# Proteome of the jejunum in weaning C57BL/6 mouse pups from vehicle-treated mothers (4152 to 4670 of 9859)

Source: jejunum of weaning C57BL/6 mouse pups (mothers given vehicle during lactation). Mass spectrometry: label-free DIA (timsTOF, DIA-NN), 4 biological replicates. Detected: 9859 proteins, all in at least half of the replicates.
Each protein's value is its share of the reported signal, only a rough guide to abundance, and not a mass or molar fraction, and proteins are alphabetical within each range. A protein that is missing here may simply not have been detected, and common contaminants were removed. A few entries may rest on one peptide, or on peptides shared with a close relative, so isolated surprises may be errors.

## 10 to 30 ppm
Abcb10; Abhd4; Ablim1; Acot12; Acox3; Acp5; Adam9; Adcy6; Adgrg7; Adipoq; Afap1; Afg3l1; Ag2; Agl; Agmo; Agpat2; Ahctf1; Ak4; Akt1; Akt1s1; Alg11.
Alkbh3; Amfr; Ampd3; Anapc1; Ank3; Ankle2; Ankrd13a; Ano9; Apobec3; Apoc2; Apol10a; Arfip2; Arhgef5; Arid1b; Armt1; Arpp19; Ascc1; Ascc2; Atad2b; Ate1; Atp7a.
Atp9a; Atxn10; Axl; Baz1a; Bcar1; Bcar3; Bcl7c; Bmp2k; Bod1l; Brcc3; Brd3; Ca12; Cab39l; Cactin; Camsap3; Carm1; Carnmt1; Cc2d1a; Ccdc134; Ccdc97; Cck.
Ccl9; Ccnl1; Cdc16; Cdc26; Cdc40; Cdcp1; Cdh11; Cdk4; Cds1; Celf2; Cfap20; Cfi; Chd6; Chd8; Chid1; Chka; Chmp4c; Chmp5; Cit; Clasp2; Clcc1.
Cnot9; Cntn1; Cobll1; Cog4; Col5a3; Commd1; Commd2; Commd8; Cox15; Cox7b; Cracdl; Creld1; Crybg1; Ctc1; Cttnbp2nl; Ctu2; Cul4b; Custos; Cutc; Cux1; Cx3cl1.
Cyp20a1; Cyp4b1; Cyp4f40; Dalrd3; Dbn1; Dcaf1; Dctn5; Dcun1d1; Ddrgk1; Ddx20; Ddx3y; Ddx41; Ddx51; Dffa; Dgcr8; Dhcr24; Dhx16; Dnajc17; Dock5; Dop1b; Dpp9.
Dtna; Dyrk1a; Eef2kmt; Efemp2; Ehd3; Ehmt2; Eipr1; Elmo3; Elmod2; Elp2; Eno3; Enpp1; Epm2aip1; Ero1b; Espn; Etv6; Evl; Exog; Fadd; Fam114a1; Fam234b.
Fam50a; Fam76b; Fam83h; Fam91a1; Fbxo3; Fbxo6; Fbxo9; Fdft1; Fhod1; Fibp; Fkbp15; Fmnl1; Fmnl2; Fto; Fut11; Fut8; Fxr2; Fyco1; Gabarap; Galnt6; Gapdh.
Gata4; Gatad2b; Gatc; Gbp9; Gcc2; Ggct; Gipc1; Git2; Gnai1; Gnl3; Golga7; Golim4; Gopc; Grcc10; Gstm6; Gtf2a2; Gtf3c1; Gtf3c2; Gtf3c5; H2-Eb1; H2-Q2.
H2-T23; Hdgfl3; Heatr5b; Helz; Hemk2; Herc6; Hint3; Hip1; Hnmt; Hs1bp3; Hscb; Hsd17b13; Hspa13; Hypk; Iba57; Ifngr1; Ifrd2; Igkv3-7; Imp4; Inpp5b; Insr.
Ints11; IntS13; Ints3; Ints4; Ints7; Ints9; Ipo8; Irag1; Ireb2; Isy1; Itih3; Itsn2; Jarid2; Kbtbd11; Kiaa1671; Kif13a; Klc2; Klhdc4; Kpna1; L2hgdh; Lhpp.
Lmtk2; Lratd2; Lrrc1; Lrrc7; Lsm14a; Lsr; Ltn1; Lyar; Malsu1; Manba; Map1b; Map3k20; Mapkapk2; Mapre2; Marcksl1; Mark3; Mbd3; Mdc1; Mdn1; Med1; Med15.
Mfge8; Mfn1; Mgat2; Mgat3; Micos10; Mlf2; Mlxipl; Mmab; Mmp7; Mocs2; Mrpl35; Mrpl42; Mrpl51; Mrpl54; Mrps10; Msi2; Mtmr10; Mtmr9; Mtpap; Mtus1; Myo1g.
Naa30; Naaladl1; Nabp2; Naglu; Napsa; Nars2; Nav1; Nbn; Ncaph; Ncbp2as2; Ndn; Nelfcd; Nelfe; Nfia; Nhlrc3; Niban1; Nipbl; Nisch; Nlrc4; Nmd3; Nmur1.
Noc2l; Nol6; Nop14; Nosip; Nr2c2; Nrbp1; Nsun6; Nub1; Nudt16l1; Nudt9; Nufip2; Nup37; Oplah; Osbpl10; Otud4; Oxnad1; Oxsm; Paxbp1; Pbk; Pbxip1; Pcm1.
Pcnp; Pcolce; Pctp; Pde2a; Pdgfrb; Pfkfb2; Pfn2; Pikfyve; Pin1; Pip5k1c; Plod3; Plpp2; Plscr3; Pm20d1; Polb; Polr2g; Polr2j; Polr3g; Pom121; Pop4; Ppp1r21.
Ppp2cb; Ppp2r1b; Ppp2r2d; Prap1; Prkaa2; Prkg2; Prpsap2; Prrc2a; Psmg4; Psph; Ptcd2; Ptgis; Ptpmt1; Pum2; Pus10; Pxdn; Pxk; Qki; Qrsl1; Rab11fip1; Rab12.
Rab27b; Rab32; Rab33b; Rab3c; Rabgap1; Rbfox2; Rbm26; Rbm5; Rbmxl1; Rchy1; Rdh13; Rdh14; Rhob; Rint1; Rnaseh2b; Rnf123; Rngtt; Rpap3; Rpp38; Rragc; Rras2.
Rtkn; Rtp4; Sap30bp; Sarg; Sbf1; Sbno1; Scaf11; Scaf8; Scfd2; Sdhaf2; Sdhaf4; Serpinf2; Serping1; Sgsh; Sh2d4a; Shroom3; Sipa1; Sirt2; Sirt5; Sirt7; Slc12a6.
Slc13a2; Slc25a32; Slc25a46; Slc29a2; Slc30a7; Slc35a3; Slc39a11; Slc4a1ap; Slc7a5; Slc9a3; Slco2a1; Smad1; Smarcd1; Smim20; Sod3; Sowahb; Sparcl1; Specc1l; Srp19; Ssh3; Stam2.
Stard4; Stard5; Stau1; Stx3; Stx6; Sun1; Suox; Surf2; Suz12; Syap1; Syn2; Tab1; Taf12; Taf9; Tango2; Tax1bp1; Tbc1d1; Tbc1d10b; Tbc1d22a; Tbc1d23; Tbcel.
Tbx3; Tdrd7; Tex44; Tff1; Thbs3; Timm29; Tlr3; Tmbim6; Tmem102; Tmem104; Tmem176a; Tmem41b; Tmem59; Tmem70; Tmem97; Tmod2; Toe1; Tom1; Tpmt; Tppp; Tpte.
Trappc13; Trappc6a; Trappc6b; Trappc9; Trmt1; Trp53i11; Tsc22d3; Tspan15; Tsr2; Tstd3; Tyw1; Ubap2; Ube2c; Ube2g1; Ubl7; Ubqln4; Ubr2; Uckl1; Ufsp2; Ugt2b35; Upf2.
Uprt; Use1; Usf2; Usp16; Usp25; Utp20; Utp6; Vars2; Vhl; Vma22; Vmp1; Vps11; Vps26c; Vps33b; Vps35l; Vps50; Vps53; Vsig10; Vwa1; Wapl; Washc4.
Wdr3; Wdr4; Wdr44; Wdr46; Wdr74; Xkr4; Xpot; Xylb; Xylt1; Zc3h4; Zfand5; Zfr; Znf638; Zng1; Zw10.